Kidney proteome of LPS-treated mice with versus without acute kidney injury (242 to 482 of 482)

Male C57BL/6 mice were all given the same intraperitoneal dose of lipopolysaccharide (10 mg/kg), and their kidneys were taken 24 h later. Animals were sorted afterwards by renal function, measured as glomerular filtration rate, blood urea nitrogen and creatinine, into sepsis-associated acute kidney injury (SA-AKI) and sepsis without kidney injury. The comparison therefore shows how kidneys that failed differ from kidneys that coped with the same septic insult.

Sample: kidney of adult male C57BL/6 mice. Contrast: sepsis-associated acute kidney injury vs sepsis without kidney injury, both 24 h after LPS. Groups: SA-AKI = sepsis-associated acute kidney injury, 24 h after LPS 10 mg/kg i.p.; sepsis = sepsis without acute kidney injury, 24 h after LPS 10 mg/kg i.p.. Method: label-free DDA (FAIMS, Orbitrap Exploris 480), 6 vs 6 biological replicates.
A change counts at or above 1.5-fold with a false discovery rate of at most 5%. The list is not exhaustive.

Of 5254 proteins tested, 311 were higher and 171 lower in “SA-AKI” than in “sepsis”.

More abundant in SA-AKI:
Nub1 (NEDD8 ultimate buster 1): 2.3-fold, 6/6 agree; Uap1 (UDP-N-acetylhexosamine pyrophosphorylase): 2.3-fold, 6/6 agree; Marcksl1 (MARCKS-related protein): 2.3-fold, 6/6 agree; Serping1 (Plasma protease C1 inhibitor): 2.2-fold, 6/6 agree; Bloc1s3 (Biogenesis of lysosome-related organelles complex 1 subunit 3): 2.2-fold, 6/6 agree; Dnajc2 (DnaJ homolog subfamily C member 2): 2.2-fold, 6/6 agree; Polr1c (DNA-directed RNA polymerases I and III subunit RPAC1): 2.2-fold, 6/6 agree; Etv6 (Transcription factor ETV6): 2.2-fold, 6/6 agree; Tsc22d1 (TSC22 domain family protein 1): 2.2-fold, 6/6 agree; Isg15 (Ubiquitin-like protein ISG15): 2.2-fold, 6/6 agree; Acsl4 (Long-chain-fatty-acid--CoA ligase 4): 2.2-fold, 6/6 agree.
Misp (Mitotic interactor and substrate of PLK1): 2.2-fold, 6/6 agree; Cemip2 (Cell surface hyaluronidase): 2.2-fold, 6/6 agree; Pold2 (DNA polymerase delta subunit 2): 2.1-fold, 6/6 agree; Calcoco1 (Calcium-binding and coiled-coil domain-containing protein 1): 2.1-fold, 6/6 agree; Eif6 (Eukaryotic translation initiation factor 6): 2.1-fold, 6/6 agree; Hpx (Hemopexin): 2.1-fold, 6/6 agree; Rabac1 (Prenylated Rab acceptor protein 1): 2.1-fold, 6/6 agree; Pi4k2a (Phosphatidylinositol 4-kinase type 2-alpha): 2.1-fold, 6/6 agree; Saa3 (Serum amyloid A-3 protein): 2.1-fold, 6/6 agree; Rnf213 (E3 ubiquitin-protein ligase RNF213): 2.1-fold, 6/6 agree; S100a6 (Protein S100-A6): 2.1-fold, 6/6 agree.
Tmem119 (Transmembrane protein 119): 2.1-fold, 6/6 agree; Rhob (Rho-related GTP-binding protein RhoB): 2.1-fold, 6/6 agree; C2 (Complement C2): 2.1-fold, 6/6 agree; Arglu1 (Arginine and glutamate-rich protein 1): 2-fold, 6/6 agree; Plscr1 (Phospholipid scramblase 1): 2-fold, 6/6 agree; Plaur (Urokinase plasminogen activator surface receptor): 2-fold, 6/6 agree; Mphosph10 (U3 small nucleolar ribonucleoprotein protein MPP10): 2-fold, 6/6 agree; Psmb10 (Proteasome subunit beta type-10): 2-fold, 6/6 agree; Itga5 (Integrin alpha-5): 2-fold, 5/6 agree; Ppp2r1b (Serine/threonine-protein phosphatase 2A 65 kDa regulatory subunit A beta isoform): 2-fold, 6/6 agree; Sfn (14-3-3 protein sigma): 1.9-fold, 6/6 agree.
Ahctf1 (Protein ELYS): 1.9-fold, 6/6 agree; Itga9 (Integrin alpha-9): 1.9-fold, 6/6 agree; Nfkb2 (Nuclear factor NF-kappa-B p100 subunit): 1.9-fold, 6/6 agree; Dnajc28 (DnaJ homolog subfamily C member 28): 1.9-fold, 6/6 agree; Xaf1 (XIAP-associated factor 1): 1.9-fold, 6/6 agree; Rela (Transcription factor p65): 1.9-fold, 6/6 agree; Cd93 (Complement component C1q receptor): 1.9-fold, 6/6 agree; Tubb6 (Tubulin beta-6 chain): 1.9-fold, 6/6 agree; P3h1 (Prolyl 3-hydroxylase 1): 1.9-fold, 6/6 agree; Qsox1 (Sulfhydryl oxidase 1): 1.9-fold, 6/6 agree; Fndc3b (Fibronectin type III domain-containing protein 3B): 1.9-fold, 6/6 agree.
Reg3g (Regenerating islet-derived protein 3-gamma): 1.9-fold, 6/6 agree; Serpina3m (Serine protease inhibitor A3M): 1.9-fold, 6/6 agree; Hcfc1 (Host cell factor 1): 1.9-fold, 6/6 agree; Clu (Clusterin): 1.9-fold, 6/6 agree; Clec2d (C-type lectin domain family 2 member D): 1.9-fold, 6/6 agree; Fgb (Fibrinogen beta chain): 1.9-fold, 6/6 agree; Abhd4 ((Lyso)-N-acylphosphatidylethanolamine lipase): 1.9-fold, 6/6 agree; Txnip (Thioredoxin-interacting protein): 1.9-fold, 6/6 agree; Ift25 (Intraflagellar transport protein 25 homolog): 1.9-fold, 6/6 agree; Parp4 (Protein mono-ADP-ribosyltransferase PARP4): 1.9-fold, 6/6 agree; C1ra (Complement C1r-A subcomponent): 1.9-fold, 6/6 agree.
Psmb8 (Proteasome subunit beta type-8): 1.9-fold, 6/6 agree; Spon1 (Spondin-1): 1.9-fold, 6/6 agree; Lgals9 (Galectin-9): 1.9-fold, 6/6 agree; Stat1 (Signal transducer and activator of transcription 1): 1.9-fold, 6/6 agree; Adar (Double-stranded RNA-specific adenosine deaminase): 1.9-fold, 4/4 agree; Prkdc (DNA-dependent protein kinase catalytic subunit): 1.9-fold, 5/6 agree; Sqstm1 (Sequestosome-1): 1.8-fold, 6/6 agree; Ifih1 (Interferon-induced helicase C domain-containing protein 1): 1.8-fold, 6/6 agree; Irgm1 (Immunity-related GTPase family M protein 1): 1.8-fold, 6/6 agree; Tacstd2 (Tumor-associated calcium signal transducer 2): 1.8-fold, 6/6 agree; Ascc2 (Activating signal cointegrator 1 complex subunit 2): 1.8-fold, 6/6 agree.
Bmp2k (BMP-2-inducible protein kinase): 1.8-fold, 6/6 agree; Fkbp5 (Peptidyl-prolyl cis-trans isomerase FKBP5): 1.8-fold, 6/6 agree; Zc3hav1 (Zinc finger CCCH-type antiviral protein 1): 1.8-fold, 6/6 agree; Rab31 (Ras-related protein Rab-31): 1.8-fold, 5/5 agree; Smchd1 (Structural maintenance of chromosomes flexible hinge domain-containing protein 1): 1.8-fold, 6/6 agree; Rbm3 (RNA-binding protein 3): 1.8-fold, 6/6 agree; Mogat1 (2-acylglycerol O-acyltransferase 1): 1.8-fold, 6/6 agree; H2-D1 (H-2 class I histocompatibility antigen, D-B alpha chain): 1.8-fold, 6/6 agree; Xrn1 (5'-3' exoribonuclease 1): 1.8-fold, 6/6 agree; Chil4 (Chitinase-like protein 4): 1.8-fold, 6/6 agree; Tgoln1 (Trans-Golgi network integral membrane protein 1): 1.8-fold, 6/6 agree.
Myo19 (Unconventional myosin-XIX): 1.8-fold, 6/6 agree; Riox2 (Ribosomal oxygenase 2): 1.8-fold, 6/6 agree; Far1 (Fatty acyl-CoA reductase 1): 1.8-fold, 6/6 agree; Ppp4r2 (Serine/threonine-protein phosphatase 4 regulatory subunit 2): 1.8-fold, 6/6 agree; Phf11 (PHD finger protein 11): 1.8-fold, 6/6 agree; Rbbp7 (Histone-binding protein RBBP7): 1.8-fold, 6/6 agree; Tmem106b (Transmembrane protein 106B): 1.8-fold, 6/6 agree; Nol6 (Nucleolar protein 6): 1.8-fold, 6/6 agree; Polr1d (DNA-directed RNA polymerases I and III subunit RPAC2): 1.8-fold, 6/6 agree; Tacc2 (Transforming acidic coiled-coil-containing protein 2): 1.7-fold, 6/6 agree; Icam1 (Intercellular adhesion molecule 1): 1.7-fold, 6/6 agree.
Adam9 (Disintegrin and metalloproteinase domain-containing protein 9): 1.7-fold, 6/6 agree; Hsd11b1 (11-beta-hydroxysteroid dehydrogenase 1): 1.7-fold, 6/6 agree; Slc25a22 (Mitochondrial glutamate carrier 1): 1.7-fold, 6/6 agree; Parp12 (Protein mono-ADP-ribosyltransferase PARP12): 1.7-fold, 6/6 agree; Frk (Tyrosine-protein kinase FRK): 1.7-fold, 6/6 agree; Bst2 (Bone marrow stromal antigen 2): 1.7-fold, 6/6 agree; Nol9 (Polynucleotide 5'-hydroxyl-kinase NOL9): 1.7-fold, 6/6 agree; Nhsl2 (NHS-like protein 2): 1.7-fold, 6/6 agree; Chmp4b (Charged multivesicular body protein 4b): 1.7-fold, 6/6 agree; Oas1a (2'-5'-oligoadenylate synthase 1A): 1.7-fold, 6/6 agree; Tgfbr1 (TGF-beta receptor type-1): 1.7-fold, 6/6 agree.
Trappc5 (Trafficking protein particle complex subunit 5): 1.7-fold, 6/6 agree; Cirbp (Cold-inducible RNA-binding protein): 1.7-fold, 6/6 agree; Cybc1 (Cytochrome b-245 chaperone 1): 1.7-fold, 6/6 agree; Pde2a (cGMP-dependent 3',5'-cyclic phosphodiesterase): 1.7-fold, 6/6 agree; Rab20 (Ras-related protein Rab-20): 1.7-fold, 6/6 agree; Grn (Progranulin): 1.7-fold, 6/6 agree; Plod3 (Multifunctional procollagen lysine hydroxylase and glycosyltransferase LH3): 1.7-fold, 6/6 agree; Ambp (Protein AMBP): 1.7-fold, 6/6 agree; Upp1 (Uridine phosphorylase 1): 1.7-fold, 6/6 agree; Pck1 (Phosphoenolpyruvate carboxykinase, cytosolic [GTP]): 1.7-fold, 6/6 agree; Tmem87b (Transmembrane protein 87B): 1.6-fold, 6/6 agree.
St14 (Suppressor of tumorigenicity 14 protein homolog): 1.6-fold, 6/6 agree; Tor1aip2 (Torsin-1A-interacting protein 2): 1.6-fold, 6/6 agree; Fam83h (Protein FAM83H): 1.6-fold, 6/6 agree; B2m (Beta-2-microglobulin): 1.6-fold, 6/6 agree; Maff (Transcription factor MafF): 1.6-fold, 6/6 agree; Eppk1 (Epiplakin): 1.6-fold, 6/6 agree; Dynlt1 (Dynein light chain Tctex-type 1): 1.6-fold, 6/6 agree; Bcl10 (B-cell lymphoma/leukemia 10): 1.6-fold, 3/3 agree; Bcl2l1 (Bcl-2-like protein 1): 1.6-fold, 6/6 agree; Rbm8a (RNA-binding protein 8A): 1.6-fold, 6/6 agree; Agt (Angiotensinogen): 1.6-fold, 6/6 agree.
Isy1 (Pre-mRNA-splicing factor ISY1 homolog): 1.6-fold, 6/6 agree; Ppfibp1 (Liprin-beta-1): 1.6-fold, 6/6 agree; Plod2 (Procollagen-lysine,2-oxoglutarate 5-dioxygenase 2): 1.6-fold, 6/6 agree; S100a11 (Protein S100-A11): 1.6-fold, 6/6 agree; Afap1 (Actin filament-associated protein 1): 1.6-fold, 6/6 agree; Hspa12b (Heat shock 70 kDa protein 12B): 1.6-fold, 6/6 agree; Xdh (Xanthine dehydrogenase/oxidase): 1.6-fold, 6/6 agree; Strbp (Spermatid perinuclear RNA-binding protein): 1.6-fold, 6/6 agree; Tax1bp3 (Tax1-binding protein 3): 1.6-fold, 6/6 agree; Rbm26 (RNA-binding protein 26): 1.6-fold, 6/6 agree; H6pd (GDH/6PGL endoplasmic bifunctional protein): 1.6-fold, 6/6 agree.
Cp (Ceruloplasmin): 1.6-fold, 6/6 agree; Sppl2a (Signal peptide peptidase-like 2A): 1.6-fold, 6/6 agree; Muc1 (Mucin-1): 1.6-fold, 6/6 agree; Rpl34 (Large ribosomal subunit protein eL34): 1.6-fold, 6/6 agree; Gns (N-acetylglucosamine-6-sulfatase): 1.6-fold, 6/6 agree; Krt7 (Keratin, type II cytoskeletal 7): 1.6-fold, 6/6 agree; Cdc42ep4 (Cdc42 effector protein 4): 1.6-fold, 6/6 agree; Dcn (Decorin): 1.6-fold, 6/6 agree; Mgst1 (Microsomal glutathione S-transferase 1): 1.6-fold, 6/6 agree; Lgals3 (Galectin-3): 1.6-fold, 6/6 agree; Rad21 (Double-strand-break repair protein rad21 homolog): 1.6-fold, 6/6 agree.
Pakap (PALM2-AKAP2 fusion protein): 1.6-fold, 6/6 agree; Tnfaip3 (Tumor necrosis factor alpha-induced protein 3): 1.6-fold, 6/6 agree; Capn5 (Calpain-5): 1.6-fold, 6/6 agree; Ddx18 (ATP-dependent RNA helicase DDX18): 1.6-fold, 6/6 agree; Hip1r (Huntingtin-interacting protein 1-related protein): 1.6-fold, 6/6 agree; Carhsp1 (Calcium-regulated heat stable protein 1): 1.6-fold, 6/6 agree; Cfb (Complement factor B): 1.6-fold, 6/6 agree; Lipe (Hormone-sensitive lipase): 1.6-fold, 6/6 agree; Son (Protein SON): 1.6-fold, 6/6 agree; Srm (Spermidine synthase): 1.6-fold, 6/6 agree; Dpysl3 (Dihydropyrimidinase-related protein 3): 1.6-fold, 6/6 agree.
Bop1 (Ribosome biogenesis protein BOP1): 1.6-fold, 6/6 agree; Kpna2 (Importin subunit alpha-1): 1.6-fold, 6/6 agree; Wdr43 (WD repeat-containing protein 43): 1.6-fold, 6/6 agree; Cfdp1 (Craniofacial development protein 1): 1.6-fold, 6/6 agree; Rigi (Antiviral innate immune response receptor RIG-I): 1.6-fold, 6/6 agree; Lrch1 (Leucine-rich repeat and calponin homology domain-containing protein 1): 1.6-fold, 6/6 agree; Sipa1l1 (Signal-induced proliferation-associated 1-like protein 1): 1.6-fold, 6/6 agree; Pdgfrb (Platelet-derived growth factor receptor beta): 1.6-fold, 5/6 agree; Myh11 (Myosin-11): 1.5-fold, 6/6 agree; Rbpms (RNA-binding protein with multiple splicing): 1.5-fold, 6/6 agree; Tbc1d15 (TBC1 domain family member 15): 1.5-fold, 6/6 agree.
Kdm3b (Lysine-specific demethylase 3B): 1.5-fold, 6/6 agree; Ktn1 (Kinectin): 1.5-fold, 6/6 agree; Lrrc59 (Leucine-rich repeat-containing protein 59): 1.5-fold, 6/6 agree; Marcks (Myristoylated alanine-rich C-kinase substrate): 1.5-fold, 6/6 agree; Mecp2 (Methyl-CpG-binding protein 2): 1.5-fold, 6/6 agree; Ovca2 (Esterase OVCA2): 1.5-fold, 5/6 agree; Nek7 (Serine/threonine-protein kinase Nek7): 1.5-fold, 6/6 agree; Lgals3bp (Galectin-3-binding protein): 1.5-fold, 6/6 agree; Fblim1 (Filamin-binding LIM protein 1): 1.5-fold, 6/6 agree; Armh3 (Armadillo-like helical domain-containing protein 3): 1.5-fold, 6/6 agree; Unc45a (Protein unc-45 homolog A): 1.5-fold, 6/6 agree.
Oxr1 (Oxidation resistance protein 1): 1.5-fold, 6/6 agree; Ptpn23 (Tyrosine-protein phosphatase non-receptor type 23): 1.5-fold, 6/6 agree; Serpina3k (Serine protease inhibitor A3K): 1.5-fold, 6/6 agree; Ogfr (Opioid growth factor receptor): 1.5-fold, 6/6 agree; Mfap1a (Microfibrillar-associated protein 1A): 1.5-fold, 5/6 agree; Srsf9 (Serine/arginine-rich splicing factor 9): 1.5-fold, 6/6 agree; Tmem43 (Transmembrane protein 43): 1.5-fold, 6/6 agree; Akap13 (A-kinase anchor protein 13): 1.5-fold, 6/6 agree; Dnajb1 (DnaJ homolog subfamily B member 1): 1.5-fold, 6/6 agree; Thbd (Thrombomodulin): 1.5-fold, 6/6 agree; Exosc10 (Exosome complex component 10): 1.5-fold, 6/6 agree.
Suco (SUN domain-containing ossification factor): 1.5-fold, 6/6 agree; Anxa1 (Annexin A1): 1.5-fold, 6/6 agree.

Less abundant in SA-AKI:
Crppa (D-ribitol-5-phosphate cytidylyltransferase): 1.6-fold, 6/6 agree; Pdcd4 (Programmed cell death protein 4): 1.6-fold, 6/6 agree; Ca14 (Carbonic anhydrase 14): 1.6-fold, 6/6 agree; Cyp2a4 (Cytochrome P450 2A4): 1.6-fold, 6/6 agree; Ngef (Ephexin-1): 1.6-fold, 6/6 agree; Slc23a1 (Solute carrier family 23 member 1): 1.6-fold, 6/6 agree; Dhrs3 (Short-chain dehydrogenase/reductase 3): 1.6-fold, 6/6 agree; Ralgapa1 (Ral GTPase-activating protein subunit alpha-1): 1.6-fold, 6/6 agree; Bri3bp (BRI3-binding protein): 1.6-fold, 6/6 agree; Hsd3b2 (3 beta-hydroxysteroid dehydrogenase/Delta 5-->4-isomerase type 2): 1.6-fold, 6/6 agree; Slc6a8 (Sodium- and chloride-dependent creatine transporter 1): 1.6-fold, 6/6 agree; Sdhaf4 (Succinate dehydrogenase assembly factor 4, mitochondrial): 1.6-fold, 6/6 agree; Mrm2 (rRNA methyltransferase 2, mitochondrial): 1.6-fold, 6/6 agree; Slc13a3 (Na(+)/dicarboxylate cotransporter 3): 1.6-fold, 6/6 agree; Hsd3b3 (3 beta-hydroxysteroid dehydrogenase/Delta 5-->4-isomerase type 3): 1.6-fold, 6/6 agree; Nat8f1 (N-acetyltransferase 8F1): 1.6-fold, 6/6 agree; Iyd (Iodotyrosine deiodinase 1): 1.6-fold, 6/6 agree; Sqor (Sulfide:quinone oxidoreductase, mitochondrial): 1.6-fold, 6/6 agree; Gfm2 (Ribosome-releasing factor 2, mitochondrial): 1.6-fold, 6/6 agree; Aadac (Arylacetamide deacetylase): 1.6-fold, 6/6 agree; Slc26a4 (Pendrin): 1.6-fold, 6/6 agree; Slc5a11 (Sodium/myo-inositol cotransporter 2): 1.6-fold, 6/6 agree; Slc5a12 (Sodium-coupled monocarboxylate transporter 2): 1.6-fold, 6/6 agree.
Slc6a6 (Sodium- and chloride-dependent taurine transporter): 1.6-fold, 6/6 agree; Dhtkd1 (2-oxoadipate dehydrogenase complex component E1): 1.6-fold, 6/6 agree; Gatm (Glycine amidinotransferase, mitochondrial): 1.6-fold, 6/6 agree; Fmo4 (Dimethylaniline monooxygenase [N-oxide-forming] 4): 1.6-fold, 6/6 agree; Gpm6a (Neuronal membrane glycoprotein M6-a): 1.6-fold, 6/6 agree; Nr3c1 (Glucocorticoid receptor): 1.6-fold, 6/6 agree; Rnf181 (E3 ubiquitin-protein ligase RNF181): 1.6-fold, 6/6 agree; Mrpl50 (Large ribosomal subunit protein mL50): 1.5-fold, 6/6 agree; Cltrn (Collectrin): 1.5-fold, 6/6 agree; Pah (Phenylalanine-4-hydroxylase): 1.5-fold, 6/6 agree; Cgref1 (Cell growth regulator with EF hand domain protein 1): 1.5-fold, 6/6 agree; C1qc (Complement C1q subcomponent subunit C): 1.5-fold, 6/6 agree; Hmgcs1 (Hydroxymethylglutaryl-CoA synthase, cytoplasmic): 1.5-fold, 6/6 agree; Fam151a (Protein FAM151A): 1.5-fold, 6/6 agree; Slc22a4 (Solute carrier family 22 member 4): 1.5-fold, 6/6 agree; Glrx2 (Glutaredoxin-2, mitochondrial): 1.5-fold, 6/6 agree; Ugt8 (2-hydroxyacylsphingosine 1-beta-galactosyltransferase): 1.5-fold, 6/6 agree; Neu1 (Sialidase-1): 1.5-fold, 6/6 agree; Isoc2a (Isochorismatase domain-containing protein 2A): 1.5-fold, 6/6 agree; Mcrip2 (MAPK regulated corepressor interacting protein 2): 1.5-fold, 6/6 agree; Fam120c (Constitutive coactivator of PPAR-gamma-like protein 2): 1.5-fold, 6/6 agree; Mrpl35 (Large ribosomal subunit protein bL35m): 1.5-fold, 6/6 agree; Igkv5-48 (Immunoglobulin kappa variable 5-48): 1.5-fold, 6/6 agree.
Gchfr (GTP cyclohydrolase 1 feedback regulatory protein): 1.5-fold, 6/6 agree; Ndufaf6 (NADH dehydrogenase (ubiquinone) complex I, assembly factor 6): 1.5-fold, 6/6 agree; Ptprf (Receptor-type tyrosine-protein phosphatase F): 1.5-fold, 6/6 agree; Azgp1 (Zinc-alpha-2-glycoprotein): 1.5-fold, 5/6 agree; Ciao3 (Cytosolic iron-sulfur assembly component 3): 1.5-fold, 6/6 agree; Srgap2 (SLIT-ROBO Rho GTPase-activating protein 2): 1.5-fold, 6/6 agree.